== Sortilin (SORT1) in Sus scrofa [A0A286ZSA0] ==

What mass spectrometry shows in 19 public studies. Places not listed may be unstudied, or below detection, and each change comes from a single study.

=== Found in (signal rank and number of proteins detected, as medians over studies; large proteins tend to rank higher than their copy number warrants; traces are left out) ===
- anterior pituitary cells [rank 1300 of 6400 (1 study)]
- pancreatic ductal organoids [rank 1700 of 8300 (1 study)]
- lung [rank 1600 of 6100 (1 study)]
- sperm [rank 870 of 1300 (1 study)]
- endometrium [rank 1800 of 5100 (1 study)]
- caudate nucleus [rank 1800 of 5100 (1 study)]
- pancreas [rank 2300 of 6500 (2 studies, 2200 to 2400)]
- ileum [rank 1700 of 3300 (1 study)]
- stomach fundus [rank 1400 of 2400 (1 study)]
- granulosa cells [rank 1800 of 3700 (2 studies, 1600 to 2000)]
- distal colon [rank 1800 of 3200 (1 study)]
- cerebral cortex [rank 2300 of 4600 (1 study)]
- jejunum [rank 2200 of 3500 (1 study)]
- pituitary gland [rank 3200 of 6400 (1 study)]
- lung [rank 2800 of 4600 (1 study)]

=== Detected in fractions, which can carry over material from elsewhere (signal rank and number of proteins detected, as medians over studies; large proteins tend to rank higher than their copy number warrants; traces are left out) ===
- seminal plasma, extracellular vesicles [rank 250 of 1500 (4 studies, 200 to 310)]
- liver, microsomes [rank 440 of 1800 (1 study)]

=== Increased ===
- blood plasma of female Yorkshire pigs depleted of abundant proteins, 36 h into the experiment | abdominal sepsis with early APRV vs sham laparotomy | 2.1× (n=4)

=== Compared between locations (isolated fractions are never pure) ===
- gastrointestinal mucus of adult pig | jejunum vs proximal colon | 1.3× lower (n=3)